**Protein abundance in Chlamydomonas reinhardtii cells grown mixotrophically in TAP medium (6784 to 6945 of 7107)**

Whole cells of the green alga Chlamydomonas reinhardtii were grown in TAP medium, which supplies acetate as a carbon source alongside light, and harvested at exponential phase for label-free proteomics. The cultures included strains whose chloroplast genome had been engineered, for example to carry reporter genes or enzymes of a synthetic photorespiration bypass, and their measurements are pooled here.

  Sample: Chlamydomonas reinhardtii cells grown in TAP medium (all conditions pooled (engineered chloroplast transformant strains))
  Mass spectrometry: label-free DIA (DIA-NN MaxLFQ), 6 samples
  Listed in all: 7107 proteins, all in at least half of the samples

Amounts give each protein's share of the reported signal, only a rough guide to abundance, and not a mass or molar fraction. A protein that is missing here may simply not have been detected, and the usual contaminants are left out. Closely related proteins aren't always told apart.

  CHLRE_12g530100v5 Acid phosphatase/vanadium-dependent haloperoxidase-related protein [A0A2K3D4R8]	1.3 ppm, found in 5 of 6
  CHLRE_03g171424v5 Uncharacterized protein [A0A2K3DX41]	1.3 ppm, found in 4 of 6
  CHLRE_04g222800v5 LciD [Q0Z9B8]	1.3 ppm, found in 4 of 6
  CHLRE_01g003508v5 Uncharacterized protein [A0A2K3E4U9]	1.3 ppm
  CHLRE_03g202875v5 Uncharacterized protein [A0A2K3DZA9]	1.3 ppm, found in 4 of 6
  CHLRE_02g080750v5 Uncharacterized protein [A0A2K3E0L3]	1.3 ppm, found in 5 of 6
  CHLRE_14g619854v5 EGF-like domain-containing protein [A0A2K3CXZ5]	1.3 ppm
  CHLRE_02g096800v5 Uncharacterized protein [A0A2K3E220]	1.3 ppm
  CHLRE_07g331200v5 Uncharacterized protein [A0A2K3DJZ0]	1.3 ppm
  CHLRE_05g238200v5 Uncharacterized protein [A0A2K3DSY8]	1.2 ppm, found in 5 of 6
  CHLRE_13g571750v5 MIR domain-containing protein [A8HSJ6]	1.2 ppm
  CHLRE_06g280420v5 Polymerase nucleotidyl transferase domain-containing protein [A0A2K3DPK8]	1.2 ppm
  CHLRE_01g049300v5 Uncharacterized protein [A0A2K3E7X6]	1.2 ppm
  CHLRE_08g372350v5 Uncharacterized protein [A8JEU9]	1.2 ppm
  CHLRE_02g116050v5 Uncharacterized protein [A0A2K3E3B0]	1.2 ppm, found in 4 of 6
  CHLRE_03g150500v5 NAD-dependent epimerase/dehydratase domain-containing protein [A0A2K3DVM7]	1.2 ppm
  CHLRE_03g190550v5 Mediator of RNA polymerase II transcription subunit 14 [A0A2K3DYA0]	1.2 ppm, found in 4 of 6
  CHLRE_10g442850v5 DNA topoisomerase [A0A2K3DAM3]	1.2 ppm
  CHLRE_17g719050v5 Uncharacterized protein [A0A2K3CQ58]	1.2 ppm
  CHLRE_17g718050v5 Uncharacterized protein [A0A2K3CQ49]	1.2 ppm
  CHLRE_14g629700v5 Malic enzyme [A0A2K3CYK2]	1.2 ppm
  CCDC39 Coiled-coil domain-containing protein 39 [A8IQE0]	1.2 ppm, found in 5 of 6
  CHLRE_02g146629v5 Uncharacterized protein [A0A2K3E3P9]	1.2 ppm
  CHLRE_08g358350v5 Uncharacterized protein [A0A2K3DG62]	1.2 ppm
  CHLRE_17g729000v5 Uncharacterized protein [A0A2K3CQU9]	1.2 ppm
  CHLRE_07g337582v5 Magnesium transporter MgtE intracellular domain-containing protein [A0A2K3DKC8]	1.2 ppm
  CHLRE_12g533250v5 USP domain-containing protein [A0A2K3D4Z4]	1.2 ppm
  CHLRE_16g648100v5 Arp2/3 complex 41 kDa subunit [A0A2K3CSQ7]	1.2 ppm
  CHLRE_07g329300v5 Mechanosensitive ion channel MscS domain-containing protein [A0A2K3DJR7]	1.2 ppm
  CHLRE_12g538850v5 EF-hand domain-containing protein [A0A2K3D5B9]	1.2 ppm
  CHLRE_01g050600v5 Uncharacterized protein [A0A2K3E806]	1.2 ppm
  CHLRE_16g670350v5 Hydroxylysine kinase [A0A2K3CU99]	1.2 ppm
  CHLRE_02g083935v5 Uncharacterized protein [A0A2K3E0T5]	1.2 ppm
  CHLRE_03g145787v5 Uncharacterized protein [A8J2Z3]	1.2 ppm
  CHLRE_02g146650v5 Tubulin tyrosine ligase [A0A2K3E3N5]	1.2 ppm
  CHLRE_09g390250v5 Uncharacterized protein [A0A2K3DDJ9]	1.2 ppm
  CHLRE_02g076550v5 Uncharacterized protein [A0A2K3E079]	1.2 ppm
  CHLRE_07g351200v5 Uncharacterized protein [A0A2K3DLA3]	1.2 ppm, found in 4 of 6
  CHLRE_01g050800v5 Basal body protein [A0A2K3E815]	1.2 ppm
  CHLRE_12g542700v5 GRIP domain-containing protein [A0A2K3D6S4]	1.2 ppm
  CHLRE_14g622900v5 Uncharacterized protein [A0A2K3CY44]	1.2 ppm
  CHLRE_03g196000v5 Elongator complex protein 4 [A0A2K3DYM5]	1.2 ppm, found in 3 of 6
  CHLRE_04g217947v5 Uncharacterized protein [A0A2K3DTI9]	1.2 ppm
  CHLRE_03g203345v5 Uncharacterized protein [A0A2K3DZM4]	1.2 ppm
  CHLRE_03g200550v5 Iron hydrogenase small subunit domain-containing protein [A0A2K3DZD2]	1.2 ppm
  CHLRE_12g502000v5 IQ and ubiquitin-like domain-containing protein [A0A2K3D359]	1.2 ppm, found in 5 of 6
  CHLRE_17g745947v5 N-acetyltransferase domain-containing protein [A0A2K3CS16]	1.2 ppm
  CHLRE_03g193500v5 Fungal lipase-like domain-containing protein [A0A2K3DYG4]	1.2 ppm, found in 5 of 6
  CHLRE_01g021100v5 Uncharacterized protein [A0A2K3E689]	1.1 ppm
  CHLRE_06g291450v5 Uncharacterized protein [A0A2K3DQB6]	1.1 ppm
  CHLRE_10g422550v5 Uncharacterized protein [A8ICJ3]	1.1 ppm, found in 5 of 6
  CHLRE_12g560600v5 NAD(+) kinase [A0A2K3D5I5]	1.1 ppm
  CHLRE_12g495050v5 Uncharacterized protein [A0A2K3D1Z5]	1.1 ppm, found in 4 of 6
  CHLRE_10g426200v5 RAP domain-containing protein [A0A2K3D9H6]	1.1 ppm
  CHLRE_10g439200v5 tRNA(adenine(34)) deaminase [A8IIP4]	1.1 ppm
  CHLRE_02g147600v5 Uncharacterized protein [A0A2K3E3M0]	1.1 ppm
  CHLRE_16g650000v5 NAD-dependent epimerase/dehydratase domain-containing protein [A8J9I9]	1.1 ppm
  CHLRE_02g091200v5 homogentisate 1,2-dioxygenase [A0A2K3E190]	1.1 ppm
  CHLRE_17g723200v5 Flagellar associated protein [A0A2K3CQF5]	1.1 ppm
  CHLRE_10g462100v5 Uncharacterized protein [A0A2K3DBY9]	1.1 ppm
  CHLRE_17g717300v5 Uncharacterized protein [A0A2K3CQ19]	1.1 ppm
  CHLRE_13g564800v5 guanylate cyclase [A0A2K3CZA3]	1.1 ppm
  CHLRE_02g094150v5 Response regulatory domain-containing protein [A0A2K3E1G1]	1.1 ppm, found in 5 of 6
  CHLRE_13g571050v5 ARID domain-containing protein [A0A2K3CZM9]	1.1 ppm
  CHLRE_09g391400v5 GATA-type domain-containing protein [A0A2K3DDG7]	1.1 ppm, found in 4 of 6
  CHLRE_17g732650v5 BEACH domain-containing protein [A0A2K3CR32]	1.1 ppm
  CHLRE_02g079750v5 histidine kinase [A0A2K3E0G1]	1.1 ppm, found in 4 of 6
  CHLRE_10g440500v5 BRCT domain-containing protein [A0A2K3DAG0]	1.1 ppm, found in 5 of 6
  CHLRE_08g364862v5 Protein kinase domain-containing protein [A0A2K3DGS8]	1.1 ppm
  CHLRE_01g005500v5 SPX domain-containing protein [A0A2K3E503]	1.1 ppm
  CHLRE_03g150900v5 Uncharacterized protein [A0A2K3DVQ5]	1.1 ppm
  CHLRE_13g580900v5 non-specific serine/threonine protein kinase [A0A2K3D0C5]	1.1 ppm
  CHLRE_12g507050v5 EF-hand domain-containing protein [A0A2K3D2U9]	1.1 ppm, found in 5 of 6
  CHLRE_07g346250v5 Uncharacterized protein [A0A2K3DKY3]	1.1 ppm
  CHLRE_12g548100v5 HECT-type E3 ubiquitin transferase [A0A2K3D6D9]	1.1 ppm
  CHLRE_02g082000v5 Adenine DNA glycosylase [A8I815]	1.1 ppm
  CHLRE_17g701300v5 Serine/threonine-protein phosphatase 4 regulatory subunit 3-like central domain-containing protein [A0A2K3CNZ4]	1.1 ppm
  CHLRE_08g382950v5 DUF1772 domain-containing protein [A8IZ27]	1.1 ppm
  CHLRE_16g682251v5 DUF4470 domain-containing protein [A8JAA0]	1.1 ppm
  CHLRE_17g707250v5 Major facilitator superfamily (MFS) profile domain-containing protein [A0A2K3CPC7]	1.1 ppm
  CHLRE_12g537900v5 DUF3445 domain-containing protein [A0A2K3D5A1]	1.1 ppm, found in 5 of 6
  CHLRE_16g675602v5 OST3/OST6 family protein [A0A2K3CU16]	1.1 ppm, found in 5 of 6
  CHLRE_10g439300v5 F-box domain-containing protein [A0A2K3DAD9]	1.1 ppm
  CHLRE_04g215500v5 Non-specific serine/threonine protein kinase [A0A2K3DTP8]	1.1 ppm
  CHLRE_05g237250v5 AAA+ ATPase domain-containing protein [A0A2K3DSW3]	1.1 ppm
  CHLRE_12g553600v5 SET domain-containing protein [A0A2K3D5Z3]	1.1 ppm, found in 4 of 6
  CHLRE_10g451000v5 Queuine tRNA-ribosyltransferase accessory subunit 2 [A0A2K3DB64]	1.1 ppm
  CHLRE_01g002550v5 Protein kinase domain-containing protein [A0A2K3E4T2]	1 ppm, found in 5 of 6
  CHLRE_08g358564v5 Heterokaryon incompatibility domain-containing protein [A0A2K3DGA6]	1 ppm
  CHLRE_11g467665v5 PA14 domain-containing protein [A0A2K3D7L7]	1 ppm, found in 5 of 6
  CHLRE_12g555000v5 BZIP domain-containing protein [A0A2K3D5W2]	1 ppm
  CHLRE_02g110250v5 J domain-containing protein [A0A2K3E2V5]	1 ppm, found in 4 of 6
  CHLRE_10g452400v5 Uncharacterized protein [A8I020]	1 ppm
  CHLRE_07g347500v5 Uncharacterized protein [A0A2K3DL37]	1 ppm, found in 5 of 6
  CHLRE_02g094400v5 Thioredoxin domain-containing protein [A0A2K3E1H6]	1 ppm
  CHLRE_01g044850v5 RING-type domain-containing protein [A0A2K3E7P3]	1 ppm
  CHLRE_10g464700v5 Uncharacterized protein [A8I1J9]	1 ppm
  CHLRE_01g036750v5 Uncharacterized protein [A8HM72]	1 ppm, found in 5 of 6
  CHLRE_09g404500v5 Sfi1 spindle body domain-containing protein [A0A2K3DCL1]	1 ppm, found in 3 of 6
  CHLRE_01g053360v5 Flagellar associated protein [A0A2K3E887]	1 ppm
  CHLRE_08g373346v5 Glycosyl transferase CAP10 domain-containing protein [A0A2K3DHE7]	1 ppm, found in 5 of 6
  CHLRE_07g341350v5 Polycystin cation channel PKD1/PKD2 domain-containing protein [A0A2K3DKM4]	1 ppm, found in 4 of 6
  CHLRE_06g264850v5 C2 domain-containing protein [A0A2K3DMZ2]	1 ppm, found in 5 of 6
  CHLRE_07g338950v5 Uncharacterized protein [A0A2K3DKF2]	1 ppm
  CHLRE_11g476100v5 RAP domain-containing protein [A0A2K3D8D8]	1 ppm, found in 5 of 6
  CHLRE_17g728300v5 Calpain catalytic domain-containing protein [A0A2K3CQR8]	1 ppm, found in 5 of 6
  CHLRE_04g212400v5 RanBP2-type domain-containing protein [A0A2K3DTY6]	1 ppm
  CHLRE_12g505750v5 DNA-directed RNA polymerase subunit [A8IJY1]	1 ppm, found in 5 of 6
  CHLRE_04g226600v5 Sulfatase N-terminal domain-containing protein [A0A2K3DUN4]	1 ppm
  CHLRE_06g251250v5 histidine kinase [A0A2K3DM16]	1 ppm
  H2A-II Histone H2A [P50567]	1 ppm, found in 4 of 6
  CHLRE_05g240800v5 Uncharacterized protein [A8J843]	1 ppm
  CHLRE_06g284800v5 tRNA-dihydrouridine(47) synthase [A0A2K3DPX7]	1 ppm
  CHLRE_08g384355v5 NOG1 N-terminal helical domain-containing protein [A0A2K3DIA3]	1 ppm
  CHLRE_08g367250v5 Uncharacterized protein [A0A2K3DGY1]	1 ppm, found in 3 of 6
  CHLRE_04g217909v5 BZIP domain-containing protein [A0A2K3DTE2]	1 ppm
  CHLRE_17g730050v5 Uncharacterized protein [A0A2K3CQX3]	0.99 ppm, found in 4 of 6
  CHLRE_17g718800v5 Calcineurin-like phosphoesterase domain-containing protein [A0A2K3CQ45]	0.99 ppm, found in 5 of 6
  CHLRE_16g692751v5 Uncharacterized protein [A8JBH7]	0.99 ppm, found in 4 of 6
  CHLRE_08g381950v5 TAG accumulation regulator 1 protein [A0A0G4DBZ7]	0.99 ppm, found in 5 of 6
  CHLRE_08g382575v5 Uncharacterized protein [A0A2K3DI65]	0.99 ppm
  CHLRE_16g673821v5 Protein kinase domain-containing protein [A0A2K3CTZ7]	0.99 ppm, found in 3 of 6
  CHLRE_01g052750v5 TRP C-terminal domain-containing protein [A0A2K3E857]	0.99 ppm
  CHLRE_03g202450v5 Uncharacterized protein [A0A2K3DZA0]	0.98 ppm
  CHLRE_13g578400v5 F-box domain-containing protein [A0A2K3D054]	0.98 ppm, found in 3 of 6
  CHLRE_17g723300v5 Protein kinase domain-containing protein [A0A2K3CQG0]	0.98 ppm
  CHLRE_16g686501v5 GPI inositol-deacylase [A0A2K3CUP6]	0.98 ppm
  MBO2 Coiled-coil flagellar protein [Q8S4W6]	0.97 ppm, found in 5 of 6
  CHLRE_16g680678v5 ribonuclease Z [A0A2K3CVZ2]	0.97 ppm
  CHLRE_16g688650v5 Uncharacterized protein [A0A2K3CU52]	0.97 ppm
  CHLRE_06g272450v5 FAST kinase leucine-rich domain-containing protein [A0A2K3DNH6]	0.96 ppm, found in 5 of 6
  CHLRE_16g673841v5 SREBP regulating gene protein [A8J3C2]	0.96 ppm
  CHLRE_17g704650v5 Uncharacterized protein [A0A2K3CP60]	0.96 ppm
  CHLRE_01g000200v5 SGNH hydrolase-type esterase domain-containing protein [A0A2K3E4L9]	0.95 ppm
  CHLRE_06g289400v5 Phosphodiesterase [A0A2K3DQ61]	0.94 ppm
  CHLRE_03g180600v5 5'-nucleotidase [A0A2K3DXR8]	0.93 ppm
  CHLRE_07g332901v5 Pherophorin domain-containing protein [A0A2K3DK02]	0.93 ppm
  CHLRE_06g278145v5 Uncharacterized protein [A0A2K3DNZ2]	0.93 ppm, found in 5 of 6
  CHLRE_01g003450v5 Heterogeneous nuclear ribonucleoprotein Q acidic domain-containing protein [A0A2K3E4V0]	0.93 ppm
  CHLRE_03g174150v5 BTB domain-containing protein [A0A2K3DX95]	0.93 ppm
  CHLRE_17g696350v5 Uncharacterized protein [A8IQZ0]	0.93 ppm
  CHLRE_14g611750v5 Uncharacterized protein [A0A2K3CXD2]	0.92 ppm
  CHLRE_12g559555v5 AB hydrolase-1 domain-containing protein [A0A2K3D5L6]	0.92 ppm
  CHLRE_03g200150v5 C-CAP/cofactor C-like domain-containing protein [A0A2K3DZE2]	0.92 ppm
  CHLRE_02g105600v5 Protein kinase domain-containing protein [A8I453]	0.92 ppm
  CHLRE_02g094900v5 Uncharacterized protein [A0A2K3E1I6]	0.92 ppm
  CHLRE_16g686552v5 Uncharacterized protein [A0A2K3CUP5]	0.9 ppm
  CHLRE_03g200500v5 Uncharacterized protein [A0A2K3DZH0]	0.9 ppm, found in 4 of 6
  CHLRE_07g335150v5 SBP-type domain-containing protein [A0A2K3DK76]	0.9 ppm, found in 5 of 6
  CHLRE_04g222300v5 CID domain-containing protein [A0A2K3DUD6]	0.89 ppm, found in 5 of 6
  CHLRE_16g681657v5 Attractin/MKLN-like beta-propeller domain-containing protein [A0A2K3CU21]	0.89 ppm
  CHLRE_13g575366v5 Uncharacterized protein [A0A2K3D014]	0.89 ppm
  CHLRE_16g685800v5 HotDog ACOT-type domain-containing protein [A0A2K3CUR0]	0.88 ppm
  CHLRE_12g538550v5 GATA-type domain-containing protein [A0A2K3D5C6]	0.87 ppm, found in 5 of 6
  CHLRE_14g623650v5 Enoyl reductase (ER) domain-containing protein [A0A2K3CY66]	0.87 ppm
  CHLRE_05g239550v5 Uncharacterized protein [A0A2K3DT37]	0.87 ppm
  CHLRE_09g413500v5 Glycosyl transferase CAP10 domain-containing protein [A0A2K3DFT4]	0.86 ppm, found in 5 of 6
  CHLRE_10g452000v5 Gamma-glutamylcyclotransferase [A0A2K3DB87]	0.86 ppm
  CHLRE_14g608990v5 Uncharacterized protein [A0A2K3CX55]	0.86 ppm, found in 5 of 6
  CHLRE_16g674550v5 Cyclic nucleotide-binding domain-containing protein [A0A2K3CVH6]	0.86 ppm
  CHLRE_16g662650v5 N-acetyltransferase domain-containing protein [A0A2K3CTM1]	0.86 ppm, found in 5 of 6
  CHLRE_11g480300v5 Uncharacterized protein [A0A2K3D8N9]	0.86 ppm